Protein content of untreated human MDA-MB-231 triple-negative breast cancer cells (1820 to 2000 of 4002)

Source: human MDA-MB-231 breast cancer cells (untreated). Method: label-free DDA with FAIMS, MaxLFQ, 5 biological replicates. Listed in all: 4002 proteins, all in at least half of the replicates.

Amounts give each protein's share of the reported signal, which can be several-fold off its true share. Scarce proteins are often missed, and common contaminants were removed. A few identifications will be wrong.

| Rank | Symbol | Accession | Protein name | Abundance (ppm) | Seen in |
| --- | --- | --- | --- | --- | --- |
| 1820 | UBTF | P17480 | Nucleolar transcription factor 1 | 56 | 5/5 |
| 1821 | TST | Q16762 | Thiosulfate sulfurtransferase | 56 | 5/5 |
| 1822 | C11orf68 | Q9H3H3 | UPF0696 protein C11orf68 | 55 | 5/5 |
| 1823 | SLC38A2 | Q96QD8 | Sodium-coupled neutral amino acid symporter 2 | 55 | 3/5 |
| 1824 | NDUFS6 | O75380 | NADH dehydrogenase [ubiquinone] iron-sulfur protein 6, mitochondrial | 55 | 5/5 |
| 1825 | NES | P48681 | Nestin | 55 | 5/5 |
| 1826 | TCERG1 | O14776 | Transcription elongation regulator 1 | 55 | 5/5 |
| 1827 | WDHD1 | O75717 | WD repeat and HMG-box DNA-binding protein 1 | 55 | 5/5 |
| 1828 | DIABLO | Q9NR28 | Diablo IAP-binding mitochondrial protein | 55 | 5/5 |
| 1829 | CEP97 | Q8IW35 | Centrosomal protein of 97 kDa | 55 | 5/5 |
| 1830 | HECTD1 | Q9ULT8 | E3 ubiquitin-protein ligase HECTD1 | 55 | 5/5 |
| 1831 | POLR2C | P19387 | DNA-directed RNA polymerase II subunit RPB3 | 55 | 5/5 |
| 1832 | XPO7 | Q9UIA9 | Exportin-7 | 55 | 5/5 |
| 1833 | TM9SF3 | Q9HD45 | Transmembrane 9 superfamily member 3 | 55 | 5/5 |
| 1834 | PLD3 | Q8IV08 | 5'-3' exonuclease PLD3 | 55 | 5/5 |
| 1835 | HMGA2 | P52926 | High mobility group protein HMGI-C | 55 | 5/5 |
| 1836 | ARFGAP1 | Q8N6T3 | ADP-ribosylation factor GTPase-activating protein 1 | 55 | 5/5 |
| 1837 | DCPS | Q96C86 | m7GpppX diphosphatase | 55 | 5/5 |
| 1838 | RRP8 | O43159 | Ribosomal RNA-processing protein 8 | 55 | 5/5 |
| 1839 | NUP50 | Q9UKX7 | Nuclear pore complex protein Nup50 | 55 | 5/5 |
| 1840 | FKBP15 | Q5T1M5 | FK506-binding protein 15 | 55 | 5/5 |
| 1841 | PPP6R3 | Q5H9R7 | Serine/threonine-protein phosphatase 6 regulatory subunit 3 | 55 | 5/5 |
| 1842 | NCLN | Q969V3 | BOS complex subunit NCLN | 55 | 5/5 |
| 1843 | ATP2B4 | P23634 | Plasma membrane calcium-transporting ATPase 4 | 55 | 5/5 |
| 1844 | RPS6KA1 | Q15418 | Ribosomal protein S6 kinase alpha-1 | 55 | 5/5 |
| 1845 | BYSL | Q13895 | Bystin | 54 | 5/5 |
| 1846 | TACSTD2 | P09758 | Tumor-associated calcium signal transducer 2 | 54 | 5/5 |
| 1847 | EXOC2 | Q96KP1 | Exocyst complex component 2 | 54 | 5/5 |
| 1848 | TRAPPC3 | O43617 | Trafficking protein particle complex subunit 3 | 54 | 5/5 |
| 1849 | CDK6 | Q00534 | Cyclin-dependent kinase 6 | 54 | 5/5 |
| 1850 | CUL3 | Q13618 | Cullin-3 | 54 | 5/5 |
| 1851 | PFDN4 | Q9NQP4 | Prefoldin subunit 4 | 54 | 4/5 |
| 1852 | PARP4 | Q9UKK3 | Protein mono-ADP-ribosyltransferase PARP4 | 54 | 5/5 |
| 1853 | ADD1 | P35611 | Alpha-adducin | 54 | 5/5 |
| 1854 | OCRL | Q01968 | Inositol polyphosphate 5-phosphatase OCRL | 54 | 5/5 |
| 1855 | OSBPL8 | Q9BZF1 | Oxysterol-binding protein-related protein 8 | 54 | 5/5 |
| 1856 | RAB34 | Q9BZG1 | Ras-related protein Rab-34 | 54 | 5/5 |
| 1857 | QSOX2 | Q6ZRP7 | Sulfhydryl oxidase 2 | 54 | 5/5 |
| 1858 | DIAPH2 | O60879 | Protein diaphanous homolog 2 | 54 | 5/5 |
| 1859 | MVK | Q03426 | Mevalonate kinase | 54 | 4/5 |
| 1860 | ATP6V1C1 | P21283 | V-type proton ATPase subunit C 1 | 54 | 5/5 |
| 1861 | DDX24 | Q9GZR7 | ATP-dependent RNA helicase DDX24 | 54 | 5/5 |
| 1862 | MRPL45 | Q9BRJ2 | Large ribosomal subunit protein mL45 | 54 | 5/5 |
| 1863 | SRSF11 | Q05519 | Serine/arginine-rich splicing factor 11 | 54 | 5/5 |
| 1864 | OSBPL10 | Q9BXB5 | Oxysterol-binding protein-related protein 10 | 54 | 5/5 |
| 1865 | EMC1 | Q8N766 | ER membrane protein complex subunit 1 | 54 | 5/5 |
| 1866 | POLDIP3 | Q9BY77 | Polymerase delta-interacting protein 3 | 54 | 5/5 |
| 1867 | CRYBG1 | Q9Y4K1 | Beta/gamma crystallin domain-containing protein 1 | 54 | 5/5 |
| 1868 | CBX8 | Q9HC52 | Chromobox protein homolog 8 | 54 | 5/5 |
| 1869 | MTPN | P58546 | Myotrophin | 53 | 5/5 |
| 1870 | UTRN | P46939 | Utrophin | 53 | 5/5 |
| 1871 | SAMHD1 | Q9Y3Z3 | Deoxynucleoside triphosphate triphosphohydrolase SAMHD1 | 53 | 5/5 |
| 1872 | MRPL47 | Q9HD33 | Large ribosomal subunit protein uL29m | 53 | 5/5 |
| 1873 | SUPT5H | O00267 | Transcription elongation factor SPT5 | 53 | 5/5 |
| 1874 | UQCC2 | Q9BRT2 | Ubiquinol-cytochrome c reductase complex assembly factor 2 | 53 | 4/5 |
| 1875 | ZCCHC8 | Q6NZY4 | Zinc finger CCHC domain-containing protein 8 | 53 | 5/5 |
| 1876 | ISG15 | P05161 | Ubiquitin-like protein ISG15 | 53 | 5/5 |
| 1877 | FTSJ3 | Q8IY81 | pre-rRNA 2'-O-ribose RNA methyltransferase FTSJ3 | 53 | 5/5 |
| 1878 | MARCKSL1 | P49006 | MARCKS-related protein | 53 | 4/5 |
| 1879 | TOR1AIP2 | Q8NFQ8 | Torsin-1A-interacting protein 2 | 53 | 5/5 |
| 1880 | GSDMD | P57764 | Gasdermin-D | 53 | 5/5 |
| 1881 | PVR | P15151 | Poliovirus receptor | 53 | 5/5 |
| 1882 | TXN2 | Q99757 | Thioredoxin, mitochondrial | 53 | 5/5 |
| 1883 | EMC7 | Q9NPA0 | Endoplasmic reticulum membrane protein complex subunit 7 | 53 | 4/5 |
| 1884 | PMPCB | O75439 | Mitochondrial-processing peptidase subunit beta | 53 | 5/5 |
| 1885 | TRMT112 | Q9UI30 | Multifunctional methyltransferase subunit TRM112-like protein | 53 | 5/5 |
| 1886 | MTOR | P42345 | Serine/threonine-protein kinase mTOR | 53 | 5/5 |
| 1887 | VPS4B | O75351 | Vacuolar protein sorting-associated protein 4B | 53 | 5/5 |
| 1888 | PQBP1 | O60828 | Polyglutamine-binding protein 1 | 53 | 5/5 |
| 1889 | STX12 | Q86Y82 | Syntaxin-12 | 53 | 5/5 |
| 1890 | ATP2B1 | P20020 | Plasma membrane calcium-transporting ATPase 1 | 53 | 5/5 |
| 1891 | DCBLD2 | Q96PD2 | Discoidin, CUB and LCCL domain-containing protein 2 | 53 | 5/5 |
| 1892 | RAD21 | O60216 | Double-strand-break repair protein rad21 homolog | 53 | 5/5 |
| 1893 | TNKS1BP1 | Q9C0C2 | 182 kDa tankyrase-1-binding protein | 53 | 5/5 |
| 1894 | SMAD3 | P84022 | Mothers against decapentaplegic homolog 3 | 53 | 5/5 |
| 1895 | PRRC2A | P48634 | Protein PRRC2A | 53 | 5/5 |
| 1896 | NOC3L | Q8WTT2 | Nucleolar complex protein 3 homolog | 53 | 5/5 |
| 1897 | EXOSC10 | Q01780 | Exosome complex component 10 | 53 | 5/5 |
| 1898 | EXOSC9 | Q06265 | Exosome complex component RRP45 | 53 | 5/5 |
| 1899 | NDUFS3 | O75489 | NADH dehydrogenase [ubiquinone] iron-sulfur protein 3, mitochondrial | 53 | 5/5 |
| 1900 | ZFR | Q96KR1 | Zinc finger RNA-binding protein | 53 | 5/5 |
| 1901 | PRP4K | Q13523 | Serine/threonine-protein kinase PRP4 homolog | 53 | 5/5 |
| 1902 | SON | P18583 | Protein SON | 53 | 5/5 |
| 1903 | USP39 | Q53GS9 | Ubiquitin carboxyl-terminal hydrolase 39 | 53 | 5/5 |
| 1904 | NDUFS2 | O75306 | NADH dehydrogenase [ubiquinone] iron-sulfur protein 2, mitochondrial | 53 | 5/5 |
| 1905 | PAPSS2 | O95340 | Bifunctional 3'-phosphoadenosine 5'-phosphosulfate synthase 2 | 52 | 5/5 |
| 1906 | ZFPL1 | O95159 | Zinc finger protein-like 1 | 52 | 5/5 |
| 1907 | TNS4 | Q8IZW8 | Tensin-4 | 52 | 5/5 |
| 1908 | NTMT1 | Q9BV86 | N-terminal Xaa-Pro-Lys N-methyltransferase 1 | 52 | 5/5 |
| 1909 | MRE11 | P49959 | Double-strand break repair protein MRE11 | 52 | 5/5 |
| 1910 | HMBS | P08397 | Porphobilinogen deaminase | 52 | 5/5 |
| 1911 | TMED4 | Q7Z7H5 | Transmembrane emp24 domain-containing protein 4 | 52 | 5/5 |
| 1912 | NCDN | Q9UBB6 | Neurochondrin | 52 | 5/5 |
| 1913 | CHMP3 | Q9Y3E7 | Charged multivesicular body protein 3 | 52 | 4/5 |
| 1914 | KYAT3 | Q6YP21 | Kynurenine--oxoglutarate transaminase 3 | 52 | 5/5 |
| 1915 | POLD2 | P49005 | DNA polymerase delta subunit 2 | 52 | 5/5 |
| 1916 | USP10 | Q14694 | Ubiquitin carboxyl-terminal hydrolase 10 | 52 | 5/5 |
| 1917 | IGF2R | P11717 | Cation-independent mannose-6-phosphate receptor | 52 | 5/5 |
| 1918 | NIBAN1 | Q9BZQ8 | Protein Niban 1 | 52 | 5/5 |
| 1919 | DIS3 | Q9Y2L1 | Exosome complex exonuclease RRP44 | 52 | 5/5 |
| 1920 | NUMB | P49757 | Protein numb homolog | 52 | 5/5 |
| 1921 | BLVRB | P30043 | Flavin reductase (NADPH) | 52 | 5/5 |
| 1922 | ALDH3A2 | P51648 | Aldehyde dehydrogenase family 3 member A2 | 52 | 5/5 |
| 1923 | PPCS | Q9HAB8 | Phosphopantothenate--cysteine ligase | 52 | 5/5 |
| 1924 | SYNJ2BP | P57105 | Synaptojanin-2-binding protein | 52 | 5/5 |
| 1925 | CCDC50 | Q8IVM0 | Coiled-coil domain-containing protein 50 | 52 | 5/5 |
| 1926 | ABHD12 | Q8N2K0 | Lysophosphatidylserine lipase ABHD12 | 52 | 5/5 |
| 1927 | TNPO2 | O14787 | Transportin-2 | 51 | 5/5 |
| 1928 | DNAJC13 | O75165 | DnaJ homolog subfamily C member 13 | 51 | 5/5 |
| 1929 | TBL2 | Q9Y4P3 | Transducin beta-like protein 2 | 51 | 5/5 |
| 1930 | ITGAV | P06756 | Integrin alpha-V | 51 | 5/5 |
| 1931 | KDM1A | O60341 | Lysine-specific histone demethylase 1A | 51 | 5/5 |
| 1932 | TNPO3 | Q9Y5L0 | Transportin-3 | 51 | 5/5 |
| 1933 | LSS | P48449 | Lanosterol synthase | 51 | 5/5 |
| 1934 | CCNB1 | P14635 | G2/mitotic-specific cyclin-B1 | 51 | 5/5 |
| 1935 | CISD2 | Q8N5K1 | CDGSH iron-sulfur domain-containing protein 2 | 51 | 5/5 |
| 1936 | TM9SF2 | Q99805 | Transmembrane 9 superfamily member 2 | 51 | 5/5 |
| 1937 | RNPS1 | Q15287 | RNA-binding protein with serine-rich domain 1 | 51 | 5/5 |
| 1938 | EIF4E2 | O60573 | Eukaryotic translation initiation factor 4E type 2 | 51 | 5/5 |
| 1939 | USP19 | O94966 | Ubiquitin carboxyl-terminal hydrolase 19 | 51 | 5/5 |
| 1940 | TRA2A | Q13595 | Transformer-2 protein homolog alpha | 51 | 5/5 |
| 1941 | FHIP2A | Q5W0V3 | FHF complex subunit HOOK interacting protein 2A | 51 | 5/5 |
| 1942 | FAH | P16930 | Fumarylacetoacetase | 51 | 5/5 |
| 1943 | PHAX | Q9H814 | Phosphorylated adapter RNA export protein | 51 | 4/5 |
| 1944 | IPO11 | Q9UI26 | Importin-11 | 51 | 5/5 |
| 1945 | RAB8B | Q92930 | Ras-related protein Rab-8B | 51 | 5/5 |
| 1946 | ZPR1 | O75312 | Zinc finger protein ZPR1 | 51 | 5/5 |
| 1947 | IFIT3 | O14879 | Interferon-induced protein with tetratricopeptide repeats 3 | 51 | 5/5 |
| 1948 | NELFB | Q8WX92 | Negative elongation factor B | 51 | 5/5 |
| 1949 | PAIP1 | Q9H074 | Polyadenylate-binding protein-interacting protein 1 | 51 | 5/5 |
| 1950 | TSR1 | Q2NL82 | Pre-rRNA-processing protein TSR1 homolog | 51 | 5/5 |
| 1951 | PPAT | Q06203 | Amidophosphoribosyltransferase | 51 | 5/5 |
| 1952 | CEP170 | Q5SW79 | Centrosomal protein of 170 kDa | 50 | 5/5 |
| 1953 | PCM1 | Q15154 | Pericentriolar material 1 protein | 50 | 5/5 |
| 1954 | MRPL24 | Q96A35 | Large ribosomal subunit protein uL24m | 50 | 4/5 |
| 1955 | PSMF1 | Q92530 | Proteasome inhibitor PI31 subunit | 50 | 5/5 |
| 1956 | PPP2R5E | Q16537 | Serine/threonine-protein phosphatase 2A 56 kDa regulatory subunit epsilon isoform | 50 | 5/5 |
| 1957 | CMTR1 | Q8N1G2 | Cap-specific mRNA (nucleoside-2'-O-)-methyltransferase 1 | 50 | 5/5 |
| 1958 | LAMTOR1 | Q6IAA8 | Ragulator complex protein LAMTOR1 | 50 | 5/5 |
| 1959 | AP1G1 | O43747 | AP-1 complex subunit gamma-1 | 50 | 5/5 |
| 1960 | ACBD3 | Q9H3P7 | Golgi resident protein GCP60 | 50 | 5/5 |
| 1961 | NAPG | Q99747 | Gamma-soluble NSF attachment protein | 50 | 5/5 |
| 1962 | DR1 | Q01658 | Protein Dr1 | 50 | 5/5 |
| 1963 | ACYP1 | P07311 | Acylphosphatase-1 | 50 | 4/5 |
| 1964 | RB1 | P06400 | Retinoblastoma-associated protein | 50 | 5/5 |
| 1965 | SRPK2 | P78362 | SRSF protein kinase 2 | 50 | 4/5 |
| 1966 | PRPF31 | Q8WWY3 | U4/U6 small nuclear ribonucleoprotein Prp31 | 50 | 5/5 |
| 1967 | XPOT | O43592 | Exportin-T | 50 | 5/5 |
| 1968 | MSH2 | P43246 | DNA mismatch repair protein Msh2 | 50 | 5/5 |
| 1969 | THOC3 | Q96J01 | THO complex subunit 3 | 50 | 5/5 |
| 1970 | ERRFI1 | Q9UJM3 | ERBB receptor feedback inhibitor 1 | 50 | 5/5 |
| 1971 | SACM1L | Q9NTJ5 | Phosphatidylinositol-3-phosphatase SAC1 | 50 | 5/5 |
| 1972 | GBF1 | Q92538 | Golgi-specific brefeldin A-resistance guanine nucleotide exchange factor 1 | 50 | 5/5 |
| 1973 | ACAD9 | Q9H845 | Complex I assembly factor ACAD9, mitochondrial | 50 | 5/5 |
| 1974 | AASDHPPT | Q9NRN7 | L-aminoadipate-semialdehyde dehydrogenase-phosphopantetheinyl transferase | 50 | 5/5 |
| 1975 | FNBP1 | Q96RU3 | Formin-binding protein 1 | 50 | 5/5 |
| 1976 | BCAT1 | P54687 | Branched-chain-amino-acid aminotransferase, cytosolic | 50 | 4/5 |
| 1977 | NIFK | Q9BYG3 | MKI67 FHA domain-interacting nucleolar phosphoprotein | 50 | 5/5 |
| 1978 | PRXL2B | Q8TBF2 | Prostamide/prostaglandin F synthase | 50 | 4/5 |
| 1979 | GSTM2 | P28161 | Glutathione S-transferase Mu 2 | 49 | 4/5 |
| 1980 | ICAM1 | P05362 | Intercellular adhesion molecule 1 | 49 | 5/5 |
| 1981 | NDUFB4 | O95168 | NADH dehydrogenase [ubiquinone] 1 beta subcomplex subunit 4 | 49 | 5/5 |
| 1982 | RECQL | P46063 | ATP-dependent DNA helicase Q1 | 49 | 5/5 |
| 1983 | PPAN | Q9NQ55 | Suppressor of SWI4 1 homolog | 49 | 5/5 |
| 1984 | NIPBL | Q6KC79 | Nipped-B-like protein | 49 | 5/5 |
| 1985 | LRRC40 | Q9H9A6 | Leucine-rich repeat-containing protein 40 | 49 | 5/5 |
| 1986 | AACS | Q86V21 | Acetoacetyl-CoA synthetase | 49 | 5/5 |
| 1987 | GOLT1B | Q9Y3E0 | Vesicle transport protein GOT1B | 49 | 5/5 |
| 1988 | GMPR | P36959 | GMP reductase 1 | 49 | 5/5 |
| 1989 | TOR1AIP1 | Q5JTV8 | Torsin-1A-interacting protein 1 | 49 | 5/5 |
| 1990 | OGFOD1 | Q8N543 | Prolyl 3-hydroxylase OGFOD1 | 49 | 5/5 |
| 1991 | FRYL | O94915 | Protein furry homolog-like | 49 | 5/5 |
| 1992 | RAB32 | Q13637 | Ras-related protein Rab-32 | 49 | 5/5 |
| 1993 | MGST3 | O14880 | Glutathione S-transferase 3, mitochondrial | 49 | 5/5 |
| 1994 | USP9X | Q93008 | Ubiquitin carboxyl-terminal hydrolase 9X | 49 | 5/5 |
| 1995 | GNL2 | Q13823 | Nucleolar GTP-binding protein 2 | 49 | 5/5 |
| 1996 | TBC1D2 | Q9BYX2 | TBC1 domain family member 2A | 49 | 5/5 |
| 1997 | TRMT10C | Q7L0Y3 | tRNA methyltransferase 10 homolog C | 49 | 5/5 |
| 1998 | ABI1 | Q8IZP0 | Abl interactor 1 | 49 | 5/5 |
| 1999 | WDR36 | Q8NI36 | WD repeat-containing protein 36 | 49 | 5/5 |
| 2000 | CHRAC1 | Q9NRG0 | Chromatin accessibility complex protein 1 | 49 | 5/5 |